**Family with sequence similarity 221, member B (Fam221b), Rattus norvegicus**

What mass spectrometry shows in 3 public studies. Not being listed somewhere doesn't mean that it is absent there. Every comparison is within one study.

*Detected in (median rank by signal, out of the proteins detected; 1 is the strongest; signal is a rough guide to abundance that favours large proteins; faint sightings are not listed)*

- lung	rank 430 of 5100 (1 study)
- testis	rank 1400 of 2900 (3 studies, 1300 to 3500)

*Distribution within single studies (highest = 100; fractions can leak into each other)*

- lung 100, testis 7

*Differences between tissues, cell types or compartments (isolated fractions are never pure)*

- testis vs liver, both fresh frozen [Rattus norvegicus]: quantified only in testis frozen (n=4)